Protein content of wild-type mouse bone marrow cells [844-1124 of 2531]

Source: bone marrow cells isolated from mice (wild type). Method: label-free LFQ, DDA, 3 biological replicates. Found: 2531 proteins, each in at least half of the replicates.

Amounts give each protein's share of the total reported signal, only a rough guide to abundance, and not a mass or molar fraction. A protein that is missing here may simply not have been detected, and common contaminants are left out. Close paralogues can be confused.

Umps (Uridine 5'-monophosphate synthase) [P13439]: 0.02%; Numa1 (Nuclear mitotic apparatus protein 1) [E9Q7G0]: 0.02%; Ndufab1 (Acyl carrier protein, mitochondrial) [Q9CR21]: 0.02%; Cmpk1 (UMP-CMP kinase) [Q9DBP5]: 0.02%; Nnt (NAD(P) transhydrogenase, mitochondrial) [Q61941]: 0.02%; Suclg1 (Succinate--CoA ligase [ADP/GDP-forming] subunit alpha, mitochondrial) [Q9WUM5]: 0.02%; H2bu2/H2bc26/H2bc21 (H2B.U histone 2) [Q9D2U9]: 0.02%, seen in 2 of 3; Nans (N-acetylneuraminate-9-phosphate synthase) [Q99J77]: 0.02%; Prcp (Lysosomal Pro-X carboxypeptidase) [Q7TMR0]: 0.02%; Psmc5 (26S proteasome regulatory subunit 8) [P62196]: 0.02%; Eci1 (Enoyl-CoA delta isomerase 1, mitochondrial) [P42125]: 0.02%; Pld4 (5'-3' exonuclease PLD4) [Q8BG07]: 0.02%; Ada (Adenosine deaminase) [P03958]: 0.02%; Padi4 (Protein-arginine deiminase type-4) [Q9Z183]: 0.02%; Picalm (Phosphatidylinositol-binding clathrin assembly protein) [Q7M6Y3]: 0.02%; Gyg1 (Glycogenin-1) [Q9R062]: 0.02%, seen in 2 of 3; Cse1l (Exportin-2) [Q9ERK4]: 0.02%; Abce1 (ATP-binding cassette sub-family E member 1) [P61222]: 0.02%; Gnas (Guanine nucleotide-binding protein G(s) subunit alpha isoforms short) [P63094]: 0.02%; Matr3 (Matrin-3) [Q8K310]: 0.02%; Dkc1 (H/ACA ribonucleoprotein complex subunit DKC1) [Q9ESX5]: 0.02%; Naa15 (N-alpha-acetyltransferase 15, NatA auxiliary subunit) [Q80UM3]: 0.02%.
Ap2a2 (AP-2 complex subunit alpha-2) [P17427]: 0.02%; Eif3i (Eukaryotic translation initiation factor 3 subunit I) [Q9QZD9]: 0.02%; Mapk1 (Mitogen-activated protein kinase 1) [P63085]: 0.02%; Tapbp (Tapasin) [Q9R233]: 0.02%; Dhrs4 (Dehydrogenase/reductase SDR family member 4) [Q99LB2]: 0.02%, seen in 2 of 3; Smc1a (Structural maintenance of chromosomes protein 1A) [Q9CU62]: 0.02%; Rpl22l1 (Ribosomal protein eL22-like 1) [Q9D7S7]: 0.02%; Pacsin2 (Protein kinase C and casein kinase substrate in neurons protein 2) [Q9WVE8]: 0.02%; Sf3a3 (Splicing factor 3A subunit 3) [Q9D554]: 0.02%; Nsfl1c (NSFL1 cofactor p47) [Q9CZ44]: 0.02%; Serpinh1 (Serpin H1) [P19324]: 0.02%; Qki (KH domain-containing RNA-binding protein QKI) [Q9QYS9]: 0.019%; Dnaja1 (DnaJ homolog subfamily A member 1) [P63037]: 0.019%; Septin7 (Septin-7) [O55131]: 0.019%; Serpina1a/Serpina1c (Alpha-1-antitrypsin 1-1) [P07758]: 0.019%, seen in 2 of 3; Hsd11b1 (11-beta-hydroxysteroid dehydrogenase 1) [P50172]: 0.019%; Psmd9 (26S proteasome non-ATPase regulatory subunit 9) [Q9CR00]: 0.019%; Smchd1 (Structural maintenance of chromosomes flexible hinge domain-containing protein 1) [Q6P5D8]: 0.019%; Ndufa4 (Cytochrome c oxidase subunit NDUFA4) [Q62425]: 0.019%; Vasp (Vasodilator-stimulated phosphoprotein) [P70460]: 0.019%; Kctd12 (BTB/POZ domain-containing protein KCTD12) [Q6WVG3]: 0.019%; Edf1 (Endothelial differentiation-related factor 1) [Q9JMG1]: 0.019%.
Zyx (Zyxin) [Q62523]: 0.019%; Fkbp4 (Peptidyl-prolyl cis-trans isomerase FKBP4) [P30416]: 0.019%; Bcap31 (B-cell receptor-associated protein 31) [Q61335]: 0.019%; Hsd17b12 (Very-long-chain 3-oxoacyl-CoA reductase) [O70503]: 0.019%, seen in 2 of 3; Aimp1 (Aminoacyl tRNA synthase complex-interacting multifunctional protein 1) [P31230]: 0.019%; Adh5 (Alcohol dehydrogenase class-3) [P28474]: 0.019%; Psme2 (Proteasome activator complex subunit 2) [P97372]: 0.019%; Snx2 (Sorting nexin-2) [Q9CWK8]: 0.019%; Acadvl (Very long-chain specific acyl-CoA dehydrogenase, mitochondrial) [P50544]: 0.019%; Snx5 (Sorting nexin-5) [Q9D8U8]: 0.019%; Atox1 (Copper transport protein ATOX1) [O08997]: 0.019%; Csnk2a1 (Casein kinase II subunit alpha) [Q60737]: 0.019%; Prep (Prolyl endopeptidase) [Q9QUR6]: 0.019%; Acadm (Medium-chain specific acyl-CoA dehydrogenase, mitochondrial) [P45952]: 0.019%; Tor1aip1 (Torsin-1A-interacting protein 1) [Q921T2]: 0.019%; Ogt (UDP-N-acetylglucosamine--peptide N-acetylglucosaminyltransferase 110 kDa subunit) [Q8CGY8]: 0.019%; Ppp1cb (Serine/threonine-protein phosphatase PP1-beta catalytic subunit) [P62141]: 0.019%; Mrpl12 (Large ribosomal subunit protein bL12m) [Q9DB15]: 0.019%; Cast (Calpastatin) [P51125]: 0.019%; Flii (Protein flightless-1 homolog) [Q9JJ28]: 0.019%; Pitpna (Phosphatidylinositol transfer protein alpha isoform) [P53810]: 0.019%; Ctsh (Pro-cathepsin H) [P49935]: 0.019%.
Cyba (Cytochrome b-245 light chain) [Q61462]: 0.019%; Usp5 (Ubiquitin carboxyl-terminal hydrolase 5) [P56399]: 0.018%; Rps6ka1 (Ribosomal protein S6 kinase alpha-1) [P18653]: 0.018%; Ccar2 (Cell cycle and apoptosis regulator protein 2) [Q8VDP4]: 0.018%; Acly (ATP-citrate synthase) [Q91V92]: 0.018%; Swap70 (Switch-associated protein 70) [Q6A028]: 0.018%; Aars1 (Alanine--tRNA ligase, cytoplasmic) [Q8BGQ7]: 0.018%; Dnajb1 (DnaJ homolog subfamily B member 1) [Q9QYJ3]: 0.018%; Strap (Serine-threonine kinase receptor-associated protein) [Q9Z1Z2]: 0.018%; Mpp1 (55 kDa erythrocyte membrane protein) [P70290]: 0.018%; Ncapd2 (Condensin complex subunit 1) [Q8K2Z4]: 0.018%; Pyhin1/Ifi214 (Pyrin and HIN domain-containing protein 1) [Q8BV49]: 0.018%; Ctbp1 (C-terminal-binding protein 1) [O88712]: 0.018%; Epb41 (Protein 4.1) [P48193]: 0.018%; Atp6v0d1 (V-type proton ATPase subunit d 1) [P51863]: 0.018%; Rps24 (Small ribosomal subunit protein eS24) [P62849]: 0.018%; Mapk14 (Mitogen-activated protein kinase 14) [P47811]: 0.018%; Ces2g (Carboxylic ester hydrolase) [E9PV38]: 0.018%; Ppp3ca (Protein phosphatase 3 catalytic subunit alpha) [P63328]: 0.018%; Luc7l2 (Putative RNA-binding protein Luc7-like 2) [Q7TNC4]: 0.018%; Kpna3 (Importin subunit alpha-4) [O35344]: 0.018%; Tpd52 (Tumor protein D52) [Q62393]: 0.018%.
Stx7 (Syntaxin-7) [O70439]: 0.018%; Siglec1 (Sialoadhesin) [Q62230]: 0.018%; Sar1a (Small COPII coat GTPase SAR1A) [P36536]: 0.018%; Echs1 (Enoyl-CoA hydratase, mitochondrial) [Q8BH95]: 0.018%; Mlec (Malectin) [Q6ZQI3]: 0.018%; Mad2l1 (Mitotic spindle assembly checkpoint protein MAD2A) [Q9Z1B5]: 0.018%; Psmd7 (26S proteasome non-ATPase regulatory subunit 7) [P26516]: 0.018%; Sf3b1 (Splicing factor 3B subunit 1) [Q99NB9]: 0.018%; Eif3l (Eukaryotic translation initiation factor 3 subunit L) [Q8QZY1]: 0.018%; Psmd4 (26S proteasome non-ATPase regulatory subunit 4) [O35226]: 0.018%; Cbr1 (Carbonyl reductase [NADPH] 1) [P48758]: 0.018%; Pycard (Apoptosis-associated speck-like protein containing a CARD) [Q9EPB4]: 0.018%; Coro1c (Coronin-1C) [Q9WUM4]: 0.018%; Dcps (m7GpppX diphosphatase) [Q9DAR7]: 0.018%, seen in 2 of 3; Copb1 (Coatomer subunit beta) [Q9JIF7]: 0.018%; Manf (Mesencephalic astrocyte-derived neurotrophic factor) [Q9CXI5]: 0.018%; Dnajc8 (DnaJ homolog subfamily C member 8) [Q6NZB0]: 0.018%; Erp44 (Endoplasmic reticulum resident protein 44) [Q9D1Q6]: 0.018%; Farsb (Phenylalanine--tRNA ligase beta subunit) [Q9WUA2]: 0.017%; Dpp3 (Dipeptidyl peptidase 3) [Q99KK7]: 0.017%; Bid (BH3-interacting domain death agonist) [P70444]: 0.017%; Fn1 (Fibronectin) [P11276]: 0.017%.
Rab8a (Ras-related protein Rab-8A) [P55258]: 0.017%; Stt3a (Dolichyl-diphosphooligosaccharide--protein glycosyltransferase subunit STT3A) [P46978]: 0.017%; Ptpn1 (Tyrosine-protein phosphatase non-receptor type 1) [P35821]: 0.017%; Atp2a3 (Sarcoplasmic/endoplasmic reticulum calcium ATPase 3) [Q64518]: 0.017%; Lap3 (Cytosol aminopeptidase) [Q9CPY7]: 0.017%; Psmd12 (26S proteasome non-ATPase regulatory subunit 12) [Q9D8W5]: 0.017%; Eif3j1/Eif3j2 (Eukaryotic translation initiation factor 3 subunit J-A) [Q3UGC7]: 0.017%; Nt5c3a (Cytosolic 5'-nucleotidase 3A) [Q9D020]: 0.017%; Copg1 (Coatomer subunit gamma-1) [Q9QZE5]: 0.017%; Gspt1/Gspt2 (Eukaryotic peptide chain release factor GTP-binding subunit ERF3A) [Q8R050]: 0.017%; Itgb2l (Integrin beta-2-like protein) [Q3UV74]: 0.017%; Ndufa10 (NADH dehydrogenase [ubiquinone] 1 alpha subcomplex subunit 10, mitochondrial) [Q99LC3]: 0.017%; Sec61a1/Sec61a2 (Protein transport protein Sec61 subunit alpha isoform 1) [P61620]: 0.017%; Cnn2 (Calponin-2) [Q08093]: 0.017%; Bin2 (Bridging integrator 2) [D3Z6Q9]: 0.017%; Tbca (Tubulin-specific chaperone A) [P48428]: 0.017%; Rcc1 (Regulator of chromosome condensation) [Q8VE37]: 0.017%; Dera (Deoxyribose-phosphate aldolase) [Q91YP3]: 0.017%; Prkacb (cAMP-dependent protein kinase catalytic subunit beta) [P68181]: 0.017%; Myh2 (Myosin-2) [G3UW82]: 0.017%; Tecr (Very-long-chain enoyl-CoA reductase) [Q9CY27]: 0.017%; Cd44 (CD44 antigen) [P15379]: 0.017%.
Ube2m (NEDD8-conjugating enzyme Ubc12) [P61082]: 0.017%; Arcn1 (Coatomer subunit delta) [Q5XJY5]: 0.017%; Pygm (Glycogen phosphorylase, muscle form) [Q9WUB3]: 0.017%; Xpnpep1 (Xaa-Pro aminopeptidase 1) [Q6P1B1]: 0.017%; Glb1 (Beta-galactosidase) [P23780]: 0.017%; Idh3b (Isocitrate dehydrogenase) [Q91VA7]: 0.017%; Stx12 (Syntaxin-12) [Q9ER00]: 0.016%; Pfas (Phosphoribosylformylglycinamidine synthase) [Q5SUR0]: 0.016%; Prpf40a (Pre-mRNA-processing factor 40 homolog A) [Q9R1C7]: 0.016%; Oxct1 (Succinyl-CoA:3-ketoacid coenzyme A transferase 1, mitochondrial) [Q9D0K2]: 0.016%; Psmc4 (26S proteasome regulatory subunit 6B) [P54775]: 0.016%; Gclm (Glutamate--cysteine ligase regulatory subunit) [O09172]: 0.016%; Acsl1 (Long-chain-fatty-acid--CoA ligase 1) [P41216]: 0.016%; Baz1b (Tyrosine-protein kinase BAZ1B) [Q9Z277]: 0.016%; Pfkp (ATP-dependent 6-phosphofructokinase, platelet type) [Q9WUA3]: 0.016%; Mbnl1 (Muscleblind-like protein 1) [Q9JKP5]: 0.016%; Rbbp7 (Histone-binding protein RBBP7) [Q60973]: 0.016%; Thrap3 (Thyroid hormone receptor-associated protein 3) [Q569Z6]: 0.016%; Mrc1 (Macrophage mannose receptor 1) [Q61830]: 0.016%; Arpc5l (Actin-related protein 2/3 complex subunit 5-like protein) [Q9D898]: 0.016%; Nup93 (Nuclear pore complex protein Nup93) [Q8BJ71]: 0.016%; Gng5 (Guanine nucleotide-binding protein G(I)/G(S)/G(O) subunit gamma-5) [Q80SZ7]: 0.016%.
Nucb1 (Nucleobindin-1) [Q02819]: 0.016%; Vapa (Vesicle-associated membrane protein-associated protein A) [Q9WV55]: 0.016%; Dpysl2 (Dihydropyrimidinase-related protein 2) [O08553]: 0.016%; Stk4 (Serine/threonine-protein kinase 4) [Q9JI11]: 0.016%; Txndc5 (Thioredoxin domain-containing protein 5) [Q91W90]: 0.016%; Naga (Alpha-N-acetylgalactosaminidase) [Q9QWR8]: 0.016%; Tmx1 (Thioredoxin-related transmembrane protein 1) [Q8VBT0]: 0.016%, seen in 2 of 3; Gng12 (Guanine nucleotide-binding protein G(I)/G(S)/G(O) subunit gamma-12) [Q9DAS9]: 0.016%; Ahsg (Alpha-2-HS-glycoprotein) [P29699]: 0.016%; Uba2 (SUMO-activating enzyme subunit 2) [Q9Z1F9]: 0.016%; Nsf (Vesicle-fusing ATPase) [P46460]: 0.016%; Sypl1 (Synaptophysin-like protein 1) [O09117]: 0.016%; Steap3 (Metalloreductase STEAP3) [Q8CI59]: 0.016%; Abcb10 (ATP-binding cassette sub-family B member 10, mitochondrial) [Q9JI39]: 0.016%; Ufc1 (Ubiquitin-fold modifier-conjugating enzyme 1) [Q9CR09]: 0.016%; Usp15 (Ubiquitin carboxyl-terminal hydrolase 15) [Q8R5H1]: 0.016%; Ugp2 (UTP--glucose-1-phosphate uridylyltransferase) [Q91ZJ5]: 0.016%; Myom2 (Myomesin 2) [Q14BI5]: 0.016%; Xdh (Xanthine dehydrogenase/oxidase) [Q00519]: 0.016%; Upf1 (Regulator of nonsense transcripts 1) [Q9EPU0]: 0.016%; Rnpep (Aminopeptidase B) [Q8VCT3]: 0.016%; Eif3g (Eukaryotic translation initiation factor 3 subunit G) [Q9Z1D1]: 0.016%.
Usp14 (Ubiquitin carboxyl-terminal hydrolase 14) [Q9JMA1]: 0.016%; Adgre5 (Adhesion G protein-coupled receptor E5) [Q9Z0M6]: 0.016%; Lrpprc (Leucine-rich PPR motif-containing protein, mitochondrial) [Q6PB66]: 0.016%; Srrt (Serrate RNA effector molecule homolog) [Q99MR6]: 0.016%; Gmps (GMP synthase [glutamine-hydrolyzing]) [Q3THK7]: 0.016%; Me2 (NAD-dependent malic enzyme, mitochondrial) [Q99KE1]: 0.016%; Polr2g (DNA-directed RNA polymerase II subunit RPB7) [P62488]: 0.016%; Ighm (Immunoglobulin heavy constant mu) [P01872]: 0.016%; Copb2 (Coatomer subunit beta') [O55029]: 0.016%; Anxa7 (Annexin A7) [Q07076]: 0.016%; Pgm1 (Phosphoglucomutase-1) [Q9D0F9]: 0.016%; Reep5 (Receptor expression-enhancing protein 5) [Q60870]: 0.016%; Fmnl1 (Formin-like protein 1) [Q9JL26]: 0.016%; Tnpo1 (Transportin-1) [Q8BFY9]: 0.016%; Ilf2 (Interleukin enhancer-binding factor 2) [Q9CXY6]: 0.015%; Ddx1 (ATP-dependent RNA helicase DDX1) [Q91VR5]: 0.015%; Mogs (Mannosyl-oligosaccharide glucosidase) [Q80UM7]: 0.015%; Itgb3 (Integrin beta-3) [O54890]: 0.015%; Ero1a (ERO1-like protein alpha) [Q8R180]: 0.015%; Ahsa1 (Activator of 90 kDa heat shock protein ATPase homolog 1) [Q8BK64]: 0.015%; Hk1 (Hexokinase-1) [P17710]: 0.015%; Aldh18a1 (Delta-1-pyrroline-5-carboxylate synthase) [Q9Z110]: 0.015%.
Uchl5 (Ubiquitin carboxyl-terminal hydrolase isozyme L5) [Q9WUP7]: 0.015%; Mars1 (Methionine--tRNA ligase, cytoplasmic) [Q68FL6]: 0.015%; Fgb (Fibrinogen beta chain) [Q8K0E8]: 0.015%; Cyfip1 (Cytoplasmic FMR1-interacting protein 1) [Q7TMB8]: 0.015%; Snx12 (Sorting nexin-12) [O70493]: 0.015%; Stat1 (Signal transducer and activator of transcription 1) [P42225]: 0.015%; Gnai3 (Guanine nucleotide-binding protein G(i) subunit alpha-3) [Q9DC51]: 0.015%; Tpd52l2 (Tumor protein D54) [Q9CYZ2]: 0.015%, seen in 2 of 3; Blmh (Bleomycin hydrolase) [Q8R016]: 0.015%; Dad1 (Dolichyl-diphosphooligosaccharide--protein glycosyltransferase subunit DAD1) [P61804]: 0.015%; Eif2s2 (Eukaryotic translation initiation factor 2 subunit 2) [Q99L45]: 0.015%; Rdx (Radixin) [P26043]: 0.015%; Nmral1 (NmrA-like family domain-containing protein 1) [Q8K2T1]: 0.015%; Hspa4l (Heat shock 70 kDa protein 4L) [P48722]: 0.015%; Fbl (rRNA 2'-O-methyltransferase fibrillarin) [P35550]: 0.015%; Copa (Coatomer subunit alpha) [Q8CIE6]: 0.015%; Lyn (Tyrosine-protein kinase Lyn) [P25911]: 0.015%; Uggt1 (UDP-glucose:glycoprotein glucosyltransferase 1) [Q6P5E4]: 0.015%; Eif3h (Eukaryotic translation initiation factor 3 subunit H) [Q91WK2]: 0.015%; Timm50 (Mitochondrial import inner membrane translocase subunit TIM50) [Q9D880]: 0.015%; Ube2c (Ubiquitin-conjugating enzyme E2 C) [Q9D1C1]: 0.015%; Cnp (2',3'-cyclic-nucleotide 3'-phosphodiesterase) [P16330]: 0.015%.
Lsm8 (U6 snRNA-associated Sm-like protein LSm8) [Q6ZWM4]: 0.015%; Rbm38/Rbm24 (RNA-binding protein 38) [Q62176]: 0.015%; Ndufv1 (NADH dehydrogenase [ubiquinone] flavoprotein 1, mitochondrial) [Q91YT0]: 0.015%; Btk (Tyrosine-protein kinase BTK) [P35991]: 0.015%; Ddx6 (Probable ATP-dependent RNA helicase DDX6) [P54823]: 0.015%; Farsa (Phenylalanine--tRNA ligase alpha subunit) [Q8C0C7]: 0.015%; Sucla2 (Succinate--CoA ligase [ADP-forming] subunit beta, mitochondrial) [Q9Z2I9]: 0.015%; Ctse (Cathepsin E) [P70269]: 0.015%; Arrb2 (Beta-arrestin-2) [Q91YI4]: 0.015%; Ranbp2 (E3 SUMO-protein ligase RanBP2) [Q9ERU9]: 0.015%; Dtymk (Thymidylate kinase) [P97930]: 0.015%; Txndc12 (Thioredoxin domain-containing protein 12) [Q9CQU0]: 0.015%; Gm2a (Ganglioside GM2 activator) [Q60648]: 0.015%, seen in 2 of 3; Rab32 (Ras-related protein Rab-32) [Q9CZE3]: 0.015%; Cdk2 (Cyclin-dependent kinase 2) [P97377]: 0.015%; Actl6a (Actin-like protein 6A) [Q9Z2N8]: 0.015%; Erap1 (Endoplasmic reticulum aminopeptidase 1) [Q9EQH2]: 0.015%; Myg1 (MYG1 exonuclease) [Q9JK81]: 0.015%; Abcf1 (ATP-binding cassette sub-family F member 1) [Q6P542]: 0.015%; Atp2a2 (Sarcoplasmic/endoplasmic reticulum calcium ATPase 2) [O55143]: 0.015%; Acin1 (Apoptotic chromatin condensation inducer in the nucleus) [Q9JIX8]: 0.015%; Pgp (Glycerol-3-phosphate phosphatase) [Q8CHP8]: 0.015%.
Cstf2 (Cleavage stimulation factor subunit 2) [Q8BIQ5]: 0.015%; Chtop (Chromatin target of PRMT1 protein) [Q9CY57]: 0.015%; Lypla2 (Acyl-protein thioesterase 2) [Q9WTL7]: 0.015%; Top1 (DNA topoisomerase 1) [Q04750]: 0.014%; Uros (Uroporphyrinogen-III synthase) [P51163]: 0.014%; Ppp6c (Serine/threonine-protein phosphatase 6 catalytic subunit) [Q9CQR6]: 0.014%; Scarb2 (Lysosome membrane protein 2) [O35114]: 0.014%; Sacm1l (Phosphatidylinositol-3-phosphatase SAC1) [Q9EP69]: 0.014%; Oat (Ornithine aminotransferase, mitochondrial) [P29758]: 0.014%; Dctn2 (Dynactin subunit 2) [Q99KJ8]: 0.014%; Arhgap1 (Rho GTPase-activating protein 1) [Q5FWK3]: 0.014%; Suclg2 (Succinate--CoA ligase [GDP-forming] subunit beta, mitochondrial) [Q9Z2I8]: 0.014%; Parvb (Beta-parvin) [Q9ES46]: 0.014%; Eif6 (Eukaryotic translation initiation factor 6) [O55135]: 0.014%; Isoc1 (Isochorismatase domain-containing protein 1) [Q91V64]: 0.014%; Tcof1 (Treacle protein) [O08784]: 0.014%; Hmga1 (High mobility group protein HMG-I/HMG-Y) [P17095]: 0.014%; Snrnp70 (U1 small nuclear ribonucleoprotein 70 kDa) [Q62376]: 0.014%; Apmap (Adipocyte plasma membrane-associated protein) [Q9D7N9]: 0.014%; Prmt1 (Protein arginine N-methyltransferase 1) [Q9JIF0]: 0.014%; Itgb1 (Integrin beta-1) [P09055]: 0.014%; Adsl (Adenylosuccinate lyase) [P54822]: 0.014%.
Psat1 (Phosphoserine aminotransferase) [Q99K85]: 0.014%; Psmb2 (Proteasome subunit beta type-2) [Q9R1P3]: 0.014%; Snx1 (Sorting nexin-1) [Q9WV80]: 0.014%; Nherf1 (Na(+)/H(+) exchange regulatory cofactor NHE-RF1) [P70441]: 0.014%; Xpo7 (Exportin-7) [Q9EPK7]: 0.014%; Dhrs11 (Dehydrogenase/reductase SDR family member 11) [Q3U0B3]: 0.014%; Nop2 (28S rRNA (cytosine-C(5))-methyltransferase) [Q922K7]: 0.014%; Rab8b (Ras-related protein Rab-8B) [P61028]: 0.014%; Syne1 (Nesprin-1) [Q6ZWR6]: 0.014%; Ly6c2 (Lymphocyte antigen 6C2) [P0CW03]: 0.014%; Stxbp2 (Syntaxin-binding protein 2) [Q64324]: 0.014%; Dnpep (Aspartyl aminopeptidase) [Q9Z2W0]: 0.014%; Eny2 (Transcription and mRNA export factor ENY2) [Q9JIX0]: 0.014%; Fgg (Fibrinogen gamma chain) [Q8VCM7]: 0.014%; Pcnp (PEST proteolytic signal-containing nuclear protein) [Q6P8I4]: 0.014%; Rassf2 (Ras association domain-containing protein 2) [Q8BMS9]: 0.014%; Stk24 (Serine/threonine-protein kinase 24) [Q99KH8]: 0.014%.